Title: RPL6 – Large ribosomal subunit protein uL6c, Arabidopsis thaliana

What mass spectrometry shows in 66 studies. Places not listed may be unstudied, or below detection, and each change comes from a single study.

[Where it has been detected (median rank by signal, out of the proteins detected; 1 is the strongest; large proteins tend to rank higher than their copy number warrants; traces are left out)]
- rosette | no. 250 of 3100 (4 studies, 130 to 280)
- shoot | no. 310 of 4400 (5 studies, 230 to 800)
- whole plant | no. 320 of 4600 (5 studies, 200 to 390)
- seedling | no. 330 of 3800 (20 studies, middle half 240 to 560)
- leaf | no. 250 of 2100 (17 studies, middle half 200 to 300)
- seedling (Arabidopsis thaliana with Actinacidiphila cocklensis) | no. 280 of 2400 (1 study)
- seedling (Arabidopsis thaliana with Actinacidiphila bryophytorum) | no. 280 of 2400 (1 study)
- leaf epidermis (Arabidopsis thaliana with Fusarium graminearum) | no. 1100 of 3600 (1 study)
- mature pollen | no. 1300 of 3700 (1 study)
- leaf epidermis | no. 1300 of 3700 (1 study)
- seed | no. 1900 of 7800 (1 study)
- root | no. 2100 of 5700 (2 studies, 2100 to 2200)

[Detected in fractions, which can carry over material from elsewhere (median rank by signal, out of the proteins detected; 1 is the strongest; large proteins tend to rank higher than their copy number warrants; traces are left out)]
- leaf, cell wall | no. 130 of 2300 (1 study)
- chloroplasts | no. 170 of 3700 (1 study)
- seed, monosomes | no. 270 of 6300 (1 study)
- thylakoid, stroma lamellae | no. 79 of 410 (1 study)
- leaf, chloroplasts | no. 150 of 1400 (1 study)
- leaf, thylakoid membranes | no. 150 of 1100 (3 studies, 100 to 170)
- shoot, thylakoids | no. 360 of 2600 (1 study)
- inflorescence, nuclei-enriched extract | no. 420 of 3200 (1 study)
- leaf, membranes | no. 400 of 2600 (1 study)
- cotyledon, soluble fraction | no. 380 of 1800 (1 study)
- seed, polysomes | no. 690 of 5300 (1 study)
- leaf, ammonium sulfate fraction | no. 340 of 1300 (1 study)

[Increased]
- 48 h vs 26 h after imbibition, in seeds of Arabidopsis thaliana Col-0: 5.5× (n=3)
- 72 h vs 48 h after imbibition, in seeds of Arabidopsis thaliana Col-0: 7.7× (n=3)
- clpc1 mutant vs wild type, in seedlings of Arabidopsis thaliana Col-0: 1.8× (n=3)
- 24 h white light vs 0 h (etiolated), in whole seedlings of Arabidopsis thaliana Col-0 grown 3 days in the dark: 2.4× (n=3)
- 48 h white light vs 0 h (etiolated), in whole seedlings of Arabidopsis thaliana Col-0 grown 3 days in the dark: 4.3× (n=3)
- 72 h white light vs 0 h (etiolated), in whole seedlings of Arabidopsis thaliana Col-0 grown 3 days in the dark: 3.6× (n=3)
- 96 h white light vs 0 h (etiolated), in whole seedlings of Arabidopsis thaliana Col-0 grown 3 days in the dark: 3.7× (n=3)
- 48 h phosphate resupply vs continued phosphate starvation, in shoots of Arabidopsis thaliana seedlings: 3.2× (n=4)
- light-grown vs dark-grown, in Arabidopsis thaliana cell suspension cultures: 2× (n=4)

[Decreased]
- combined high light and chilling stress (72 h) vs control conditions, in Col-0, in rosette leaves of Arabidopsis thaliana Col-0 plants: 2.1× (n=3)
- iron deficiency vs control, in rosette leaves of hydroponically grown Arabidopsis thaliana Col-0 plants: 1.5× (n=4)
- simultaneous copper and iron deficiency vs control, in rosette leaves of hydroponically grown Arabidopsis thaliana Col-0 plants: 1.9× (n=4)
- Cvi-0 vs Col-0, imbibed seeds, monosomal fraction, in seeds of Arabidopsis thaliana accession Cvi-0 vs seeds of Arabidopsis thaliana accession Col-0: 6.1× (n=3)
- bpg2 mutant with heterozygous uS10c deletion vs wild type, in 3-day-old Arabidopsis thaliana seedlings: 2.7× (n=3)
- 150 mM NaCl for 2 days vs untreated, in Col-0, in seedlings of Arabidopsis thaliana Col-0: 2.2× (n=3)
- lincomycin vs untreated, in Col-0, in 6-day-old Arabidopsis thaliana Col-0 seedlings: 60× (n=3)
- lincomycin vs untreated, in gun1-102 mutant, in 6-day-old Arabidopsis thaliana gun1-102 mutant seedlings: 55× (n=3)
- var1-1 mutant vs wild type, under cold stress at 12 °C, in whole Arabidopsis thaliana plants: 2.3× (n=3)
- nitrogen starvation vs control with nitrogen, in Arabidopsis thaliana Col-0 plants: 2.6× (n=4)
- nitrogen starvation vs control with nitrogen, in atg5 knockout, in Arabidopsis thaliana plants: 3.8× (n=4)
- nitrogen starvation vs control with nitrogen, in atg7 knockout, in Arabidopsis thaliana plants: 5× (n=4)
- nitrogen starvation vs control with nitrogen, in atg8 nine-gene mutant, in Arabidopsis thaliana plants: 2.5× (n=4)